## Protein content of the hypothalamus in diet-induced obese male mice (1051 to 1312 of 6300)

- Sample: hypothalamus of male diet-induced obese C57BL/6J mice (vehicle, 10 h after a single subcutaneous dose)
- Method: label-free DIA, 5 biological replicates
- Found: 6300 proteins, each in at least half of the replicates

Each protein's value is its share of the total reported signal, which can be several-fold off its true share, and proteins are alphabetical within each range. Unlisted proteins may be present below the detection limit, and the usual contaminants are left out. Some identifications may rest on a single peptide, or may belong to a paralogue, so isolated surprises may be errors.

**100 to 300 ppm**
gene,accession,name
Actr1b,Q8R5C5,Beta-centractin
Adss2,P46664,Adenylosuccinate synthetase isozyme 2
Agk,Q9ESW4,"Acylglycerol kinase, mitochondrial"
Arhgap1,Q5FWK3,Rho GTPase-activating protein 1
Cartpt,P56388,Cocaine- and amphetamine-regulated transcript protein
Clu,Q06890,Clusterin
Cnrip1,Q5M8N0,CB1 cannabinoid receptor-interacting protein 1
Cops7a,Q9CZ04,COP9 signalosome complex subunit 7a
Coro1c,Q9WUM4,Coronin-1C
Crip2,Q9DCT8,Cysteine-rich protein 2
Cyb5r1,Q9DB73,NADH-cytochrome b5 reductase 1
Cyfip2,Q5SQX6,Cytoplasmic FMR1-interacting protein 2
Dtd1,Q9DD18,D-aminoacyl-tRNA deacylase 1
Eif4h,Q9WUK2,Eukaryotic translation initiation factor 4H
Fdps,Q920E5,Farnesyl pyrophosphate synthase
Gak,Q99KY4,Cyclin-G-associated kinase
Gars1,Q9CZD3,Glycine--tRNA ligase
Get3,O54984,ATPase GET3
Gprin1,Q3UNH4,G protein-regulated inducer of neurite outgrowth 1
Gpx1,P11352,Glutathione peroxidase 1
Hnrnpr,Q8VHM5,Heterogeneous nuclear ribonucleoprotein R
Klhdc7a,A2APT9,Kelch domain-containing protein 7A
Mapk3,Q63844,Mitogen-activated protein kinase 3
Mccc1,Q99MR8,"Methylcrotonoyl-CoA carboxylase subunit alpha, mitochondrial"
Mgst3,Q9CPU4,"Glutathione S-transferase 3, mitochondrial"
Naxd,Q9CZ42,ATP-dependent (S)-NAD(P)H-hydrate dehydratase
Ocrl,Q6NVF0,Inositol polyphosphate 5-phosphatase OCRL
Pi4ka,E9Q3L2,Phosphatidylinositol 4-kinase alpha
Ppp1cb,P62141,Serine/threonine-protein phosphatase PP1-beta catalytic subunit
Ppp6r1,Q7TSI3,Serine/threonine-protein phosphatase 6 regulatory subunit 1
Rac1,P63001,Ras-related C3 botulinum toxin substrate 1
Rps17,P63276,Small ribosomal subunit protein eS17
Rps6ka2,Q9WUT3,Ribosomal protein S6 kinase alpha-2
Scg5,P12961,Neuroendocrine protein 7B2
Scn2a,B1AWN6,Sodium channel protein type 2 subunit alpha
Septin9,Q80UG5,Septin-9
Sik3,Q6P4S6,Serine/threonine-protein kinase SIK3
Slc2a1,P17809,"Solute carrier family 2, facilitated glucose transporter member 1"
Srcin1,B1AQX6,"Isoform of Q9QWI6, SRC kinase-signaling inhibitor 1"
Tom1l2,Q5SRX1,TOM1-like protein 2
Trh,Q62361,Pro-thyrotropin-releasing hormone
Tusc2,Q9WVF8,Tumor suppressor candidate 2
Ube2i,P63280,SUMO-conjugating enzyme UBC9
Uso1,Q9Z1Z0,General vesicular transport factor p115
Wdr47,Q8CGF6,WD repeat-containing protein 47
Wdr7,Q920I9,WD repeat-containing protein 7
Xpo1,Q6P5F9,Exportin-1

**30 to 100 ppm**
symbol,accession,protein
Abhd12,Q99LR1,Lysophosphatidylserine lipase ABHD12
Abi2,P62484,Abl interactor 2
Acot1,O55137,Acyl-coenzyme A thioesterase 1
Acsf2,Q8VCW8,"Medium-chain acyl-CoA ligase ACSF2, mitochondrial"
Acss1,Q99NB1,"Acetyl-coenzyme A synthetase 2-like, mitochondrial"
Adk,P55264,Adenosine kinase
Agap3,Q8VHH5,"Arf-GAP with GTPase, ANK repeat and PH domain-containing protein 3"
Akr7a2,Q8CG76,Aflatoxin B1 aldehyde reductase member 2
Ank3,S4R2K9,"Isoform of G5E8K5, Ankyrin-3"
Anp32a,O35381,Acidic leucine-rich nuclear phosphoprotein 32 family member A
Anxa3,O35639,Annexin A3
Ap1g1,P22892,AP-1 complex subunit gamma-1
App,P12023,Amyloid-beta precursor protein
Appl1,Q8K3H0,DCC-interacting protein 13-alpha
Arl13b,Q640N2,ADP-ribosylation factor-like protein 13B
Asns,Q61024,Asparagine synthetase [glutamine-hydrolyzing]
Atad3a,Q925I1,ATPase family AAA domain-containing protein 3A
Atcay,Q8BHE3,Caytaxin
Atox1,O08997,Copper transport protein ATOX1
Atp5f1e,P56382,"ATP synthase F(1) complex subunit epsilon, mitochondrial"
Bag6,Q9Z1R2,Large proline-rich protein BAG6
Baiap2,Q8BKX1,BAR/IMD domain-containing adapter protein 2
Blvrb,Q923D2,Flavin reductase (NADPH)
Bsg,P18572,Basigin
Ca1,P13634,Carbonic anhydrase 1
Cacybp,Q9CXW3,Calcyclin-binding protein
Cadps2,Q8BYR5,Calcium-dependent secretion activator 2
Capza2,P47754,F-actin-capping protein subunit alpha-2
Cat,P24270,Catalase
Chgb,P16014,Secretogranin-1
Chmp4b,Q9D8B3,Charged multivesicular body protein 4b
Clic4,Q9QYB1,Chloride intracellular channel protein 4
Cmas,Q99KK2,N-acylneuraminate cytidylyltransferase
Cntnap2,E9QNF7,"Isoform of Q9CPW0, Contactin-associated protein-like 2"
Comtd1,Q8BIG7,Catechol O-methyltransferase domain-containing protein 1
Copa,Q8CIE6,Coatomer subunit alpha
Csnk2b,P67871,Casein kinase II subunit beta
Cspg4,Q8VHY0,Chondroitin sulfate proteoglycan 4
Cygb,Q9CX80,Cytoglobin
Ddx3x,Q62167,ATP-dependent RNA helicase DDX3X
Dhx33,Q80VY9,ATP-dependent RNA helicase DHX33
Dlat,Q8BMF4,"Dihydrolipoyllysine-residue acetyltransferase component of pyruvate dehydrogenase complex, mitochondrial"
Dnaja4,Q9JMC3,DnaJ homolog subfamily A member 4
Dnpep,Q9Z2W0,Aspartyl aminopeptidase
Dync1li2,Q6PDL0,Cytoplasmic dynein 1 light intermediate chain 2
Eftud2,O08810,116 kDa U5 small nuclear ribonucleoprotein component
Eif3b,Q8JZQ9,Eukaryotic translation initiation factor 3 subunit B
Eif5,P59325,Eukaryotic translation initiation factor 5
Elavl4,Q61701,ELAV-like protein 4
Elob,P62869,Elongin-B
Enpp6,Q8BGN3,Glycerophosphocholine cholinephosphodiesterase ENPP6
Ensa,P60840,Alpha-endosulfine
Fam241b,Q9D882,Protein FAM241B
Fam98b,Q80VD1,Protein FAM98B
Farsa,Q8C0C7,Phenylalanine--tRNA ligase alpha subunit
Fgg,Q8VCM7,Fibrinogen gamma chain
Fkbp3,Q62446,Peptidyl-prolyl cis-trans isomerase FKBP3
Fnd3c2,A2AP83,Protein Fnd3c2
Fubp1,Q91WJ8,Far upstream element-binding protein 1
Fxyd1,Q9Z239,Phospholemman
Gabarapl2,P60521,Gamma-aminobutyric acid receptor-associated protein-like 2
Gatd1,Q8BFQ8,Glutamine amidotransferase-like class 1 domain-containing protein 1
Gls,D3Z7P3,"Glutaminase kidney isoform, mitochondrial"
Gmpr,Q9DCZ1,GMP reductase 1
Gmps,Q3THK7,GMP synthase [glutamine-hydrolyzing]
Gna11,P21278,Guanine nucleotide-binding protein subunit alpha-11
Gpx4,O70325,Phospholipid hydroperoxide glutathione peroxidase GPX4
Grm2,Q14BI2,Metabotropic glutamate receptor 2
Gsk3b,E9QAQ5,"Isoform of Q9WV60, Glycogen synthase kinase-3 beta"
Hacd3,Q8K2C9,Very-long-chain (3R)-3-hydroxyacyl-CoA dehydratase 3
Hbb-y,P02104,Hemoglobin subunit epsilon-Y2
Hepacam,Q640R3,Hepatic and glial cell adhesion molecule
Herc1,E9PZP8,Protein Herc1
Hint3,Q9CPS6,Adenosine 5'-monophosphoramidase HINT3
Hp1bp3,Q3TEA8,Heterochromatin protein 1-binding protein 3
Hsd17b12,O70503,Very-long-chain 3-oxoacyl-CoA reductase
Hsd17b8,P50171,(3R)-3-hydroxyacyl-CoA dehydrogenase
Hspa1b/Hspa1a,P17879,Heat shock 70 kDa protein 1B
Hspa2,P17156,Heat shock-related 70 kDa protein 2
Hspg2,B1B0C7,"Isoform of Q05793, Basement membrane-specific heparan sulfate proteoglycan core protein"
Il1r1,P13504,Interleukin-1 receptor type 1
Ilf3,Q9Z1X4,Interleukin enhancer-binding factor 3
Inpp1,P49442,Inositol polyphosphate 1-phosphatase
Iqsec1,Q8R0S2,IQ motif and SEC7 domain-containing protein 1
Kcnab2,P62482,Voltage-gated potassium channel subunit beta-2
Kgd4,Q9CQX8,Alpha-ketoglutarate dehydrogenase component 4
Khdrbs1,Q60749,"KH domain-containing, RNA-binding, signal transduction-associated protein 1"
Lcp1,Q61233,Plastin-2
Lman2,Q9DBH5,Vesicular integral-membrane protein VIP36
Macrod1,Q922B1,ADP-ribose glycohydrolase MACROD1
Macroh2a2,Q8CCK0,Core histone macro-H2A.2
Madd,A2AGQ4,"Isoform of Q80U28, MAP kinase-activating death domain protein"
Map1lc3b,Q9CQV6,Microtubule-associated protein 1 light chain 3 beta
Mat2b,Q99LB6,Methionine adenosyltransferase 2 subunit beta
Mccc2,Q3ULD5,"Methylcrotonoyl-CoA carboxylase beta chain, mitochondrial"
Mcrip1,Q3UGS4,Mapk-regulated corepressor-interacting protein 1
Me2,Q99KE1,"NAD-dependent malic enzyme, mitochondrial"
Mgst1,Q91VS7,Microsomal glutathione S-transferase 1
Mmab,Q9D273,Corrinoid adenosyltransferase MMAB
Mpc2,Q9D023,Mitochondrial pyruvate carrier 2
Mtor,Q9JLN9,Serine/threonine-protein kinase mTOR
Myef2,Q8C854,Myelin expression factor 2
Myo18a,Q9JMH9,Unconventional myosin-XVIIIa
Myt1,Q8CFC2,Myelin transcription factor 1
Nars1,Q8BP47,"Asparagine--tRNA ligase, cytoplasmic"
Ncan,P55066,Neurocan core protein
Ndrg3,Q8VCV2,"Isoform of Q9QYF9, Ndrg3 protein"
Ndufa1,O35683,NADH dehydrogenase [ubiquinone] 1 alpha subcomplex subunit 1
Ndufa5,Q9CPP6,NADH dehydrogenase [ubiquinone] 1 alpha subcomplex subunit 5
Ndufb11,O09111,"NADH dehydrogenase [ubiquinone] 1 beta subcomplex subunit 11, mitochondrial"
Nf1,Q04690,Neurofibromin
Nipsnap1,O55125,Protein NipSnap homolog 1
Nol3,Q9D1X0,Nucleolar protein 3
Nos1,Q9Z0J4,Nitric oxide synthase 1
Numbl,O08919,Numb-like protein
Opa3,Q505D7,Optic atrophy 3 protein homolog
Paics,Q9DCL9,Bifunctional phosphoribosylaminoimidazole carboxylase/phosphoribosylaminoimidazole succinocarboxamide synthetase
Pclo,Q9QYX7,Protein piccolo
Pcyox1,Q9CQF9,Prenylcysteine oxidase 1
Pcyt2,Q922E4,Ethanolamine-phosphate cytidylyltransferase
Pdcd5,P56812,Programmed cell death protein 5
Pdcd6,P12815,Programmed cell death protein 6
Pepd,Q11136,Xaa-Pro dipeptidase
Pgm2l1,Q8CAA7,"Glucose 1,6-bisphosphate synthase"
Phkb,Q7TSH2,Phosphorylase b kinase regulatory subunit beta
Phyhip,Q8K0S0,Phytanoyl-CoA hydroxylase-interacting protein
Pin1,Q9QUR7,Peptidyl-prolyl cis-trans isomerase NIMA-interacting 1
Pip5k1c,O70161,Phosphatidylinositol 4-phosphate 5-kinase type-1 gamma
Pkia,P63248,cAMP-dependent protein kinase inhibitor alpha
Pkp4,Q68FH0,Plakophilin-4
Plcxd3,Q8BLJ3,PI-PLC X domain-containing protein 3
Plekhh1,Q80TI1,Pleckstrin homology domain-containing family H member 1
Plscr3,Q9JIZ9,Phospholipid scramblase 3
Pnp,P23492,Purine nucleoside phosphorylase
Ppfia3,P60469,Liprin-alpha-3
Ppm1e,Q80TL0,Protein phosphatase 1E
Ppp1r2,Q9DCL8,Protein phosphatase inhibitor 2
Ppp1r9b,Q6R891,Neurabin-2
Ppp2r5c,Q60996,Serine/threonine-protein phosphatase 2A 56 kDa regulatory subunit gamma isoform
Ppp5c,Q60676,Serine/threonine-protein phosphatase 5
Prkcsh,O08795,Glucosidase 2 subunit beta
Prpf19,Q99KP6,Pre-mRNA-processing factor 19
Prxl2a,Q9CYH2,Peroxiredoxin-like 2A
Psma3,O70435,Proteasome subunit alpha type-3
Psmb1,O09061,Proteasome subunit beta type-1
Psmb7,P70195,Proteasome subunit beta type-7
Psmc3,O88685,26S proteasome regulatory subunit 6A
Psmc5,P62196,26S proteasome regulatory subunit 8
Psmd11,Q8BG32,26S proteasome non-ATPase regulatory subunit 11
Purb,O35295,Transcriptional regulator protein Pur-beta
Q8C3W1,Q8C3W1,Uncharacterized protein C1orf198 homolog
Rab2a,P53994,Ras-related protein Rab-2A
Rab35,Q6PHN9,Ras-related protein Rab-35
Rab3gap1,Q80UJ7,Rab3 GTPase-activating protein catalytic subunit
Rab8b,P61028,Ras-related protein Rab-8B
Rab9b,Q8BHH2,Ras-related protein Rab-9B
Rad23a,P54726,UV excision repair protein RAD23 homolog A
Rap2a,Q80ZJ1,Ras-related protein Rap-2a
Rars1,Q9D0I9,"Arginine--tRNA ligase, cytoplasmic"
Rbm39,Q8VH51,RNA-binding protein 39
Reep5,G3X8R0,"Isoform of Q60870, Receptor expression-enhancing protein"
Rnh1,Q91VI7,Ribonuclease inhibitor
Rock2,F8VPK5,"Isoform of P70336, Rho-associated protein kinase"
Rpl10,Q6ZWV3,Large ribosomal subunit protein uL16
Rpl15,Q9CZM2,Large ribosomal subunit protein eL15
Rpl28,P41105,Large ribosomal subunit protein eL28
Rpl5,P47962,Large ribosomal subunit protein uL18
Rpn1,Q91YQ5,Dolichyl-diphosphooligosaccharide--protein glycosyltransferase subunit 1
Rpn2,Q9DBG6,Dolichyl-diphosphooligosaccharide--protein glycosyltransferase subunit 2
Rps10,P63325,Small ribosomal subunit protein eS10
Rps3a,P97351,Small ribosomal subunit protein eS1
RTRAF,Q9CQE8,"RNA transcription, translation and transport factor protein"
S100a13,P97352,Protein S100-A13
Scamp1,Q8K021,Secretory carrier-associated membrane protein 1
Scrn3,Q3TMH2,Secernin-3
Sec31a,Q3UPL0,Protein transport protein Sec31A
Serpinb1a,Q9D154,Leukocyte elastase inhibitor A
Set,Q9EQU5,Protein SET
Sh3gl3,J3QQ44,"Isoform of Q62421, Endophilin-A3"
Slc17a6,Q8BLE7,Vesicular glutamate transporter 2
Slc25a1,Q8JZU2,"Tricarboxylate transport protein, mitochondrial"
Slc25a23,Q6GQS1,Mitochondrial adenyl nucleotide antiporter SLC25A23
Slc8a2,Q8K596,Sodium/calcium exchanger 2
Smap1,Q91VZ6,Stromal membrane-associated protein 1
Snrpd2,P62317,Small nuclear ribonucleoprotein Sm D2
Snu13,Q9D0T1,NHP2-like protein 1
Snx12,O70493,Sorting nexin-12
Snx27,Q3UHD6,Sorting nexin-27
Sparc,P07214,SPARC
Stub1,Q9WUD1,E3 ubiquitin-protein ligase CHIP
Stx7,O70439,Syntaxin-7
Suclg2,Q9Z2I8,"Succinate--CoA ligase [GDP-forming] subunit beta, mitochondrial"
Svip,Q3UZP4,Small VCP/p97-interacting protein
Tiprl,Q8BH58,TIP41-like protein
Tmed9,Q99KF1,Transmembrane emp24 domain-containing protein 9
Tmx4,Q8C0L0,Thioredoxin-related transmembrane protein 4
Tollip,Q9QZ06,Toll-interacting protein
Tom1,O88746,Target of Myb1 membrane trafficking protein
Tpd52,Q62393,Tumor protein D52
Tpd52l2,A2AUD5,"Isoform of Q9CYZ2, Tumor protein D54"
Traf3,Q60803,TNF receptor-associated factor 3
Triqk,B2B9E1,Triple QxxK/R motif-containing protein
Trnt1,Q8K1J6,"CCA tRNA nucleotidyltransferase 1, mitochondrial"
Ttyh1,Q9D3A9,Protein tweety homolog 1
Txndc17,Q9CQM5,Thioredoxin domain-containing protein 17
Ube2d3/Ube2d2,P61079,Ubiquitin-conjugating enzyme E2 D3
Ubxn1,Q922Y1,UBX domain-containing protein 1
Usp14,Q9JMA1,Ubiquitin carboxyl-terminal hydrolase 14
Vars1,Q9Z1Q9,Valine--tRNA ligase
Vbp1,P61759,Prefoldin subunit 3
Vcl,Q64727,Vinculin
Vma21,Q78T54,Vacuolar ATPase assembly integral membrane protein Vma21
Vps26a,P40336,Vacuolar protein sorting-associated protein 26A
Wdr54,Q9R0D8,WD repeat-containing protein 54
Ykt6,Q9CQW1,Synaptobrevin homolog YKT6